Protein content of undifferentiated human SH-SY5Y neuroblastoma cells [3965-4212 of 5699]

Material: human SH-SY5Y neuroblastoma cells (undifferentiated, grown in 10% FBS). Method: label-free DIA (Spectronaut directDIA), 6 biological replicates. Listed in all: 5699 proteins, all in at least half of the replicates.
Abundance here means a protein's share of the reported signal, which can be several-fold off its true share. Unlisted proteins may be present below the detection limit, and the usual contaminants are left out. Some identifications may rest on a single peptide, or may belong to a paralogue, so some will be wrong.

rank	symbol	amount (ppm)	seen in
3965	COASY	16	6/6
3966	ZSWIM8	16	6/6
3967	UBE2J2	16	6/6
3968	ARMC8	16	6/6
3969	LRSAM1	16	6/6
3970	PLPP3	16	6/6
3971	DSN1	16	6/6
3972	PEX11B	16	6/6
3973	NECAP1	16	6/6
3974	SSBP4	16	6/6
3975	POLR2J	16	6/6
3976	VPS39	16	6/6
3977	FKBP1B	16	6/6
3978	YTHDF1	16	6/6
3979	PACSIN3	16	6/6
3980	BIN1	16	6/6
3981	PPDPF	16	6/6
3982	P3H3	16	6/6
3983	MAGED1	16	6/6
3984	EPDR1	16	6/6
3985	LARP7	16	6/6
3986	DMAP1	16	6/6
3987	ISLR2	16	6/6
3988	RAB8A	16	6/6
3989	KLHL42	16	6/6
3990	MON2	16	6/6
3991	ERF	16	6/6
3992	SEZ6L	16	6/6
3993	SELENOM	16	5/6
3994	SHC1	16	6/6
3995	MCAM	16	6/6
3996	SMCR8	16	6/6
3997	NOP53	16	6/6
3998	ARAP3	16	6/6
3999	RANBP6	16	6/6
4000	MAP2K4	16	6/6
4001	WDR41	16	6/6
4002	MARK2	16	6/6
4003	MCM3AP	16	6/6
4004	REPIN1	16	6/6
4005	TIMM22	16	6/6
4006	RWDD1	16	6/6
4007	TSC22D2	16	6/6
4008	VTI1A	16	6/6
4009	AP1S1	16	6/6
4010	FAM120B	16	6/6
4011	NSD2	16	6/6
4012	SORT1	16	6/6
4013	SCLY	16	6/6
4014	SLC35F6	16	6/6
4015	SLU7	16	6/6
4016	MKKS	16	6/6
4017	MTMR6	16	6/6
4018	STOM	16	6/6
4019	GCC1	16	6/6
4020	RAB5B	16	6/6
4021	CNTFR	16	6/6
4022	TP53BP2	16	6/6
4023	AFF4	16	6/6
4024	ARMCX3	16	6/6
4025	PGK2	16	6/6
4026	SCYL1	16	6/6
4027	ANKS1A	16	6/6
4028	TMED1	16	6/6
4029	AMDHD2	16	6/6
4030	FANCD2	16	6/6
4031	KIAA2013	16	6/6
4032	EFS	16	6/6
4033	GPC6	16	6/6
4034	TBC1D23	16	6/6
4035	SLC18A1	16	6/6
4036	GRK2	16	6/6
4037	CCNH	16	6/6
4038	SMAD1	16	6/6
4039	FAH	16	6/6
4040	DERL1	16	6/6
4041	DCAF8	16	6/6
4042	ERGIC3	16	6/6
4043	PCID2	16	6/6
4044	CHCHD1	16	5/6
4045	TECR	16	6/6
4046	DMAC2	16	6/6
4047	ARRB1	16	6/6
4048	FBXO45	16	6/6
4049	UQCR10	16	6/6
4050	MADD	16	6/6
4051	TBC1D17	15	6/6
4052	TAF10	15	6/6
4053	STAT3	15	6/6
4054	ACTR5	15	6/6
4055	UQCC1	15	6/6
4056	FAM171A2	15	6/6
4057	TRMT61B	15	6/6
4058	SCRN3	15	6/6
4059	CPE	15	6/6
4060	RAB9A	15	6/6
4061	SLC30A9	15	6/6
4062	RPL26L1	15	6/6
4063	HID1	15	6/6
4064	LYSMD1	15	6/6
4065	ELOA	15	6/6
4066	TAF7	15	6/6
4067	TRIP12	15	6/6
4068	OSBPL9	15	6/6
4069	MIF4GD	15	6/6
4070	PDXDC1	15	6/6
4071	HEXIM1	15	6/6
4072	MTFP1	15	6/6
4073	MTMR2	15	6/6
4074	ARL10	15	6/6
4075	NOP9	15	6/6
4076	MRPS12	15	6/6
4077	NIPBL	15	6/6
4078	PHAX	15	6/6
4079	PRAME	15	6/6
4080	MAPK14	15	6/6
4081	UAP1L1	15	6/6
4082	CPNE2	15	6/6
4083	EYS	15	6/6
4084	A0A6Q8PF18	15	6/6
4085	APPL2	15	6/6
4086	NUMBL	15	5/6
4087	BTD	15	4/6
4088	CENPH	15	6/6
4089	CEP128	15	3/6
4090	AHCTF1	15	6/6
4091	NT5C3A	15	6/6
4092	DDX10	15	6/6
4093	CHD1	15	6/6
4094	ATXN3	15	6/6
4095	TCP11L1	15	6/6
4096	TUBA4A	15	5/6
4097	ERVK3-1	15	6/6
4098	COMMD1	15	6/6
4099	HS1BP3	15	6/6
4100	CDK9	15	6/6
4101	ABLIM1	15	6/6
4102	DHX33	15	6/6
4103	ACBD6	15	6/6
4104	KPTN	15	6/6
4105	SLX9	15	6/6
4106	HSP90AB3P	15	5/6
4107	ACOX3	15	6/6
4108	MAD2L1BP	15	6/6
4109	CELF3	15	6/6
4110	ELMO2	15	6/6
4111	CROCC	15	6/6
4112	VPS37C	15	6/6
4113	PUDP	15	6/6
4114	SRGAP2	15	6/6
4115	PAK1IP1	15	6/6
4116	ATAD2	15	6/6
4117	AMT	15	6/6
4118	ELP5	15	6/6
4119	ASDURF	15	6/6
4120	SCOC	15	6/6
4121	GLE1	15	6/6
4122	DMXL2	15	6/6
4123	METTL5	15	6/6
4124	POLR1F	15	6/6
4125	JTB	15	6/6
4126	ACE	15	6/6
4127	NOL7	15	6/6
4128	HSD17B12	15	6/6
4129	PMS2	15	6/6
4130	PHF20L1	15	6/6
4131	TMA16	15	6/6
4132	SIPA1L2	15	6/6
4133	C17orf75	15	6/6
4134	RNASET2	15	6/6
4135	RAB11FIP1	14	6/6
4136	DOHH	14	6/6
4137	LDLR	14	6/6
4138	NNMT	14	6/6
4139	BRD7	14	6/6
4140	BAG3	14	5/6
4141	AUH	14	6/6
4142	POP1	14	6/6
4143	MPZL1	14	6/6
4144	PALM2AKAP2	14	6/6
4145	EIF4E2	14	6/6
4146	ATP11C	14	6/6
4147	PLPP6	14	6/6
4148	MVB12B	14	6/6
4149	PRSS12	14	6/6
4150	TMED3	14	6/6
4151	ZFAND6	14	6/6
4152	ZCCHC17	14	6/6
4153	KMT2A	14	6/6
4154	GNAZ	14	6/6
4155	RTF2	14	6/6
4156	ZNF706	14	6/6
4157	PEX6	14	6/6
4158	PSMG3	14	6/6
4159	SLC25A15	14	6/6
4160	CHP1	14	6/6
4161	DNAJC3	14	6/6
4162	MLYCD	14	6/6
4163	TMA7	14	6/6
4164	MPDU1	14	6/6
4165	RPP14	14	6/6
4166	RNF25	14	6/6
4167	TPPP3	14	5/6
4168	PRTFDC1	14	6/6
4169	ZNHIT6	14	6/6
4170	TPRKB	14	6/6
4171	GTF3C6	14	5/6
4172	ZNF330	14	6/6
4173	FNTB	14	6/6
4174	HAUS6	14	6/6
4175	KCTD5	14	6/6
4176	COMMD5	14	6/6
4177	UBP1	14	6/6
4178	CCDC90B	14	6/6
4179	HELZ	14	6/6
4180	CISD2	14	6/6
4181	MAPK9	14	6/6
4182	ZMYM4	14	6/6
4183	BICD2	14	6/6
4184	NSMCE3	14	6/6
4185	ATF7IP	14	6/6
4186	PPP1R13L	14	6/6
4187	RALGAPB	14	6/6
4188	MRFAP1	14	6/6
4189	PRMT3	14	6/6
4190	CDKAL1	14	6/6
4191	EXOC6	14	6/6
4192	ARHGAP35	14	6/6
4193	SRA1	14	6/6
4194	USP13	14	6/6
4195	TJAP1	14	6/6
4196	SCG3	14	6/6
4197	TTK	14	6/6
4198	OXA1L	14	6/6
4199	CHMP6	14	6/6
4200	UBE3C	14	6/6
4201	MAGT1	14	6/6
4202	TSHZ3	14	6/6
4203	CHD1L	14	6/6
4204	ALS2	14	6/6
4205	FBXL19	14	5/6
4206	PRMT6	14	6/6
4207	BAG4	14	6/6
4208	L1CAM	14	6/6
4209	PFKFB4	14	3/6
4210	YIPF5	14	5/6
4211	APAF1	14	6/6
4212	OGFOD3	14	6/6